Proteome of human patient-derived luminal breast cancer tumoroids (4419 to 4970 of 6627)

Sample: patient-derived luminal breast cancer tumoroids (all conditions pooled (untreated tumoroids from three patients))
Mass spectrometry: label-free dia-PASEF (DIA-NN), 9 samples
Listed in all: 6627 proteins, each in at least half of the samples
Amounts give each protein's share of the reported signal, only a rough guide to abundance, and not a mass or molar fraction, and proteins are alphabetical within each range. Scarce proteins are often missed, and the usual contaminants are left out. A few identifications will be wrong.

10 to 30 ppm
AAGAB [Q6PD74]
ABCA12 [Q86UK0]
ACBD5 [Q5T8D3]
ACOT13 [Q9NPJ3]
ACSF2 [Q96CM8]
ADAM17 [P78536]
ADAP1 [O75689]
ADCK5 [Q3MIX3]
ADGRG7 [Q96K78]
ADO [Q96SZ5]
AFG1L [Q8WV93]
AFG2A [Q8NB90]
AFTPH [Q6ULP2]
AGTRAP [Q6RW13]
AJUBA [Q96IF1]
AKT1S1 [Q96B36]
AKT2 [P31751]
ALDH3B1 [P43353]
ALKBH4 [Q9NXW9]
AMPD3 [Q01432]
ANAPC1 [Q9H1A4]
ANKS4B [Q8N8V4]
ANKZF1 [Q9H8Y5]
ANO1 [Q5XXA6]
ANTXR2 [P58335]
AP3M2 [P53677]
APAF1 [O14727]
APH1A [Q96BI3]
ARHGEF17 [Q96PE2]
ARIH2 [O95376]
ARMC8 [Q8IUR7]
ARRB2 [P32121]
ARRDC1 [Q8N5I2]
ATM [Q13315]
ATP2B2 [Q01814]
ATP2B3 [Q16720]
ATP7A [Q04656]
ATXN3 [P54252]
B3GALT6 [Q96L58]
B3GNT8 [Q7Z7M8]
B4GAT1 [O43505]
BAG2 [O95816]
BAG3 [O95817]
BAK1 [Q16611]
BANF1 [O75531]
BAZ2A [Q9UIF9]
BBC3 [Q9BXH1]
BCL10 [O95999]
BCL2L15 [Q5TBC7]
BCL7C [Q8WUZ0]
BECN1 [Q14457]
BNIP3L [O60238]
BOD1L1 [Q8NFC6]
BPHL [Q86WA6]
BPTF [Q12830]
C17orf75 [Q9HAS0]
C2orf72 [A6NCS6]
C6orf89 [Q6UWU4]
CA1 [P00915]
CAAP1 [Q9H8G2]
CADPS [Q9ULU8]
CADPS2 [Q86UW7]
CALCOCO1 [Q9P1Z2]
CASP7 [P55210]
CAV2 [P51636]
CBL [P22681]
CBX8 [Q9HC52]
CCDC126 [Q96EE4]
CCNB1 [P14635]
CCNL1 [Q9UK58]
CDC27 [P30260]
CDC37L1 [Q7L3B6]
CDC42BPA [Q5VT25]
CDK18 [Q07002]
CDKN2AIPNL [Q96HQ2]
CDS1 [Q92903]
CDYL [Q9Y232]
CEP250 [Q9BV73]
CFTR [P13569]
CGREF1 [Q99674]
CHAMP1 [Q96JM3]
CHD2 [O14647]
CHD7 [Q9P2D1]
CHM [P24386]
CHMP2B [Q9UQN3]
CHMP7 [Q8WUX9]
CHUK [O15111]
CLDND1 [Q9NY35]
CLIP2 [Q9UDT6]
CLK3 [P49761]
CLP1 [Q92989]
CMTM4 [Q8IZR5]
CNBP [P62633]
CNOT2 [Q9NZN8]
CNOT4 [O95628]
CNOT8 [Q9UFF9]
CNPY4 [Q8N129]
COMMD4 [Q9H0A8]
CORO2A [Q92828]
CPNE2 [Q96FN4]
CTDSP1 [Q9GZU7]
CTU2 [Q2VPK5]
CWC15 [Q9P013]
CWC27 [Q6UX04]
CYBA [P13498]
CYP4V2 [Q6ZWL3]
CYTH2 [Q99418]
CZIB [Q9NWV4]
DAAM1 [Q9Y4D1]
DAB2 [P98082]
DAGLB [Q8NCG7]
DCAF5 [Q96JK2]
DCUN1D3 [Q8IWE4]
DCUN1D5 [Q9BTE7]
DDHD2 [O94830]
DDR1 [Q08345]
DDX28 [Q9NUL7]
DDX51 [Q8N8A6]
DGKE [P52429]
DHFR [P00374]
DHRS11 [Q6UWP2]
DHRSX [Q8N5I4]
DLG3 [Q92796]
DNAAF10 [Q96MX6]
DNAJB12 [Q9NXW2]
DNAJC19 [Q96DA6]
DNMBP [Q6XZF7]
DOLK [Q9UPQ8]
DOLPP1 [Q86YN1]
DUS1L [Q6P1R4]
DUS2 [Q9NX74]
DUSP12 [Q9UNI6]
DXO [O77932]
DYM [Q7RTS9]
ECE1 [P42892]
EFR3A [Q14156]
EGLN1 [Q9GZT9]
EHMT1 [Q9H9B1]
EIF4E3 [Q8N5X7]
ELF3 [P78545]
EMC4 [Q5J8M3]
EML3 [Q32P44]
ENPP4 [Q9Y6X5]
ENTPD2 [Q9Y5L3]
EPX [P11678]
EXT2 [Q93063]
FADS3 [Q9Y5Q0]
FAM118B [Q9BPY3]
FAM136A [Q96C01]
FAM241B [Q96D05]
FAM50A [Q14320]
FAM83E [Q2M2I3]
FASTKD3 [Q14CZ7]
FBXL8 [Q96CD0]
FBXO21 [O94952]
FBXO4 [Q9UKT5]
FBXO7 [Q9Y3I1]
FBXW5 [Q969U6]
FCF1 [Q9Y324]
FCGRT [P55899]
FEM1B [Q9UK73]
FHIP2A [Q5W0V3]
FMNL2 [Q96PY5]
FNBP4 [Q8N3X1]
FNTB [P49356]
FRG1 [Q14331]
GCNT3 [O95395]
GDPGP1 [Q6ZNW5]
GET1 [O00258]
GLE1 [Q53GS7]
GLTP [Q9NZD2]
GNPTG [Q9UJJ9]
GOLGA1 [Q92805]
GPR180 [Q86V85]
GRTP1 [Q5TC63]
GSDMB [Q8TAX9]
GTF2A1 [P52655]
GTF2B [Q00403]
GTF2E2 [P29084]
GTF2H2C/GTF2H2 [Q6P1K8]
GTF3C2 [Q8WUA4]
GTPBP3 [Q969Y2]
GUK1 [Q16774]
HAUS2 [Q9NVX0]
HAUS3 [Q68CZ6]
HAUS4 [Q9H6D7]
HBS1L [Q9Y450]
HEMK2 [Q9Y5N5]
HEPH [Q9BQS7]
HERC1 [Q15751]
HEXD [Q8WVB3]
HIRIP3 [Q9BW71]
HLA-F [P30511]
HLTF [Q14527]
HRAS [P01112]
HSCB [Q8IWL3]
HSPA12A [O43301]
HTATSF1 [O43719]
HYPK [Q9NX55]
IBTK [Q9P2D0]
IFIT5 [Q13325]
IGSF3 [O75054]
IMPACT [Q9P2X3]
IMPDH1 [P20839]
INPP5K [Q9BT40]
INTS10 [Q9NVR2]
INTS14 [Q96SY0]
IREB2 [P48200]
IRF2BPL [Q9H1B7]
ISCU [Q9H1K1]
ITGB8 [P26012]
ITPA [Q9BY32]
IVNS1ABP [Q9Y6Y0]
JMJD6 [Q6NYC1]
KAT6A [Q92794]
KCMF1 [Q9P0J7]
KCNAB2 [Q13303]
KCTD18 [Q6PI47]
KDM2A [Q9Y2K7]
KHK [P50053]
KIDINS220 [Q9ULH0]
KIF13A [Q9H1H9]
KLHDC4 [Q8TBB5]
KLHL42 [Q9P2K6]
KPNA1 [P52294]
LENG8 [Q96PV6]
LETMD1 [Q6P1Q0]
LGALS8 [O00214]
LIPT2 [A6NK58]
LLPH [Q9BRT6]
LMBR1 [Q8WVP7]
LMF1 [Q96S06]
LMF2 [Q9BU23]
LONP2 [Q86WA8]
LPIN1 [Q14693]
LRRC8E [Q6NSJ5]
LRWD1 [Q9UFC0]
LSM1 [O15116]
LYRM2 [Q9NU23]
LYRM7 [Q5U5X0]
LYSMD3 [Q7Z3D4]
MAP1LC3B2/MAP1LC3B [A6NCE7]
MAP2K6 [P52564]
MAP4K3 [Q8IVH8]
MAP4K5 [Q9Y4K4]
MAPRE3 [Q9UPY8]
MAST3 [O60307]
MBD2 [Q9UBB5]
MCEE [Q96PE7]
MCM3AP [O60318]
MCMBP [Q9BTE3]
MCUR1 [Q96AQ8]
MDK [P21741]
MECP2 [P51608]
MED14 [O60244]
MED15 [Q96RN5]
MED23 [Q9ULK4]
MED27 [Q6P2C8]
MEF2D [Q14814]
METTL17 [Q9H7H0]
MFN1 [Q8IWA4]
MFSD6 [Q6ZSS7]
MGMT [P16455]
MICALL1 [Q8N3F8]
MIDEAS [Q6PJG2]
MINPP1 [Q9UNW1]
MIS12 [Q9H081]
MITD1 [Q8WV92]
MLPH [Q9BV36]
MOB2 [Q70IA6]
MOB3A [Q96BX8]
MORC3 [Q14149]
MORF4L2 [Q15014]
MOSPD2 [Q8NHP6]
MRGBP [Q9NV56]
MRPL49 [Q13405]
MRPL50 [Q8N5N7]
MRPL57 [Q9BQC6]
MSRA [Q9UJ68]
MTERF4 [Q7Z6M4]
MTFMT [Q96DP5]
MTM1 [Q13496]
MTRR [Q9UBK8]
MUL1 [Q969V5]
MYD88 [Q99836]
MYO10 [Q9HD67]
MYO19 [Q96H55]
MYORG [Q6NSJ0]
NAA40 [Q86UY6]
NCBP2 [P52298]
NCBP3 [Q53F19]
NCKIPSD [Q9NZQ3]
NEK7 [Q8TDX7]
NF2 [P35240]
NGEF [Q8N5V2]
NGLY1 [Q96IV0]
NHLRC3 [Q5JS37]
NHSL3 [Q9P206]
NISCH [Q9Y2I1]
NLE1 [Q9NVX2]
NLRX1 [Q86UT6]
NME6 [O75414]
NOL7 [Q9UMY1]
NOL8 [Q76FK4]
NOM1 [Q5C9Z4]
NOP53 [Q9NZM5]
NOSTRIN [Q8IVI9]
NPTN [Q9Y639]
NR2C2 [P49116]
NRF1 [Q16656]
NSMAF [Q92636]
NSUN6 [Q8TEA1]
NTHL1 [P78549]
NUDT1 [P36639]
NXN [Q6DKJ4]
ORAI1 [Q96D31]
OSBPL11 [Q9BXB4]
OTUB2 [Q96DC9]
OTUD6B [Q8N6M0]
PALS1 [Q8N3R9]
PANX1 [Q96RD7]
PARD3 [Q8TEW0]
PAWR [Q96IZ0]
PBLD [P30039]
PBX1 [P40424]
PCF11 [O94913]
PCNP [Q8WW12]
PDE4D [Q08499]
PDE6D [O43924]
PDLIM7 [Q9NR12]
PDZD8 [Q8NEN9]
PEX5 [P50542]
PEX6 [Q13608]
PGPEP1 [Q9NXJ5]
PHC2 [Q8IXK0]
PHF14 [O94880]
PHKA2 [P46019]
PHKB [Q93100]
PHPT1 [Q9NRX4]
PI4K2B [Q8TCG2]
PIK3C2A [O00443]
PIK3R2 [O00459]
PISD [Q9UG56]
PLD2 [O14939]
PLEKHF2 [Q9H8W4]
PLIN2 [Q99541]
PLPP1 [O14494]
PLPP5 [Q8NEB5]
POGZ [Q7Z3K3]
POLD2 [P49005]
POLG2 [Q9UHN1]
POLI [Q9UNA4]
POLR1E [Q9GZS1]
POLR1G [O15446]
POLR3B [Q9NW08]
POMGNT1 [Q8WZA1]
POMGNT2 [Q8NAT1]
POMK [Q9H5K3]
POP4 [O95707]
POP5 [Q969H6]
POP7 [O75817]
PPIE [Q9UNP9]
PPIF [P30405]
PPIL2 [Q13356]
PPIP5K1 [Q6PFW1]
PPM1F [P49593]
PPM1L [Q5SGD2]
PPP1CC [P36873]
PPP1R10 [Q96QC0]
PPP1R12C [Q9BZL4]
PPP4R3B [Q5MIZ7]
PPP6R1 [Q9UPN7]
PRAP1 [Q96NZ9]
PRIM2 [P49643]
PRKAG2 [Q9UGJ0]
PRKCB [P05771]
PRMT3 [O60678]
PSMB10 [P40306]
PTCD2 [Q8WV60]
PTPRA [P18433]
PTPRE [P23469]
PTRH1 [Q86Y79]
PTRHD1 [Q6GMV3]
PUM2 [Q8TB72]
PVR [P15151]
PYGM [P11217]
QPCTL [Q9NXS2]
RAB11FIP5 [Q9BXF6]
RAB12 [Q6IQ22]
RAB19 [A4D1S5]
RAB29 [O14966]
RABGAP1L [Q5R372]
RABGEF1 [Q9UJ41]
RABL2A/RABL2B [Q9UBK7]
RAD17 [O75943]
RANBP10 [Q6VN20]
RASA2 [Q15283]
RB1 [P06400]
RBM19 [Q9Y4C8]
RBM5 [P52756]
RCCD1 [A6NED2]
RCOR3 [Q9P2K3]
RGL2 [O15211]
RGS10 [O43665]
RICTOR [Q6R327]
RIPK2 [O43353]
RIPK3 [Q9Y572]
RNASEH2B [Q5TBB1]
RNASEL [Q05823]
RNF181 [Q9P0P0]
RNF2 [Q99496]
RP2 [O75695]
RPA3 [P35244]
RPF1 [Q9H9Y2]
RPS19BP1 [Q86WX3]
RPS29 [P62273]
RPS6KB2 [Q9UBS0]
RRM1 [P23921]
RRP7A [Q9Y3A4]
RSF1 [Q96T23]
RTF2 [Q9BY42]
S100A13 [Q99584]
SAP130 [Q9H0E3]
SAP18 [O00422]
SCAF11 [Q99590]
SCAF4 [O95104]
SCAP [Q12770]
SDC4 [P31431]
SELENON [Q9NZV5]
SEMA4B [Q9NPR2]
SEPHS2 [Q99611]
SEPTIN6 [Q14141]
SERPINB8 [P50452]
SESN2 [P58004]
SETD7 [Q8WTS6]
SF3B5 [Q9BWJ5]
SGPP1 [Q9BX95]
SH2D3A [Q9BRG2]
SH3BP2 [P78314]
SHFL [Q9NUL5]
SIRT6 [Q8N6T7]
SLC25A35 [Q3KQZ1]
SLC25A46 [Q96AG3]
SLC30A5 [Q8TAD4]
SLC35E1 [Q96K37]
SLC39A14 [Q15043]
SLC41A3 [Q96GZ6]
SLC9A3 [P48764]
SMAD2 [Q15796]
SMDT1 [Q9H4I9]
SMG8 [Q8ND04]
SMG9 [Q9H0W8]
SNRPGP15/SNRPG [A8MWD9]
SNUPN [O95149]
SNX13 [Q9Y5W8]
SOAT1 [P35610]
SORBS2 [O94875]
SP100 [P23497]
SPAG7 [O75391]
SPATA18 [Q8TC71]
SPOUT1 [Q5T280]
SPRYD7 [Q5W111]
SREK1 [Q8WXA9]
SRR [Q9GZT4]
STARD3NL [O95772]
STING1 [Q86WV6]
STK10 [O94804]
SUGP1 [Q8IWZ8]
SULT1A1 [P50225]
SURF2 [Q15527]
SYBU [Q9NX95]
SZT2 [Q5T011]
TAF2 [Q6P1X5]
TAF6 [P49848]
TAMM41 [Q96BW9]
TBC1D10A [Q9BXI6]
TBC1D10B [Q4KMP7]
TBC1D8B [Q0IIM8]
TBCK [Q8TEA7]
TCAF1 [Q9Y4C2]
TCEA3 [O75764]
TDP1 [Q9NUW8]
TERF2 [Q15554]
TIMM17B [O60830]
TIMM8A [O60220]
TIMMDC1 [Q9NPL8]
TK1 [P04183]
TMBIM6 [P55061]
TMED8 [Q6PL24]
TMEM102 [Q8N9M5]
TMEM120B [A0PK00]
TMEM177 [Q53S58]
TMEM259 [Q4ZIN3]
TMEM65 [Q6PI78]
TMEM9B [Q9NQ34]
TMPPE [Q6ZT21]
TMTC4 [Q5T4D3]
TOR3A [Q9H497]
TPCN1 [Q9ULQ1]
TRAF2 [Q12933]
TRAF6 [Q9Y4K3]
TRAPPC10 [P48553]
TRAPPC5 [Q8IUR0]
TRIM24 [O15164]
TRMT61B [Q9BVS5]
TSR2 [Q969E8]
TTC4 [O95801]
TTPA [P49638]
TXNIP [Q9H3M7]
TXNL4A [P83876]
UACA [Q9BZF9]
UAP1L1 [Q3KQV9]
UBR2 [Q8IWV8]
UBR3 [Q6ZT12]
UBR7 [Q8N806]
UBXN6 [Q9BZV1]
UCKL1 [Q9NWZ5]
UGGT2 [Q9NYU1]
UHRF2 [Q96PU4]
UPF3B [Q9BZI7]
USH1C [Q9Y6N9]
USP25 [Q9UHP3]
USP4 [Q13107]
USP40 [Q9NVE5]
UTP23 [Q9BRU9]
UVRAG [Q9P2Y5]
VPS13A [Q96RL7]
VPS8 [Q8N3P4]
VRK2 [Q86Y07]
VTI1A [Q96AJ9]
WDFY3 [Q8IZQ1]
WDR33 [Q9C0J8]
WDR4 [P57081]
WDR41 [Q9HAD4]
WDR48 [Q8TAF3]
WDR70 [Q9NW82]
WDR74 [Q6RFH5]
WDSUB1 [Q8N9V3]
WLS [Q5T9L3]
XPO6 [Q96QU8]
XRCC1 [P18887]
YTHDC1 [Q96MU7]
ZC3H11A [O75152]
ZC3H18 [Q86VM9]
ZC3H4 [Q9UPT8]
ZC3HAV1L [Q96H79]
ZDHHC13 [Q8IUH4]
ZNF185 [O15231]
ZNF384 [Q8TF68]
ZNF428 [Q96B54]
ZNF593 [O00488]
ZNHIT2 [Q9UHR6]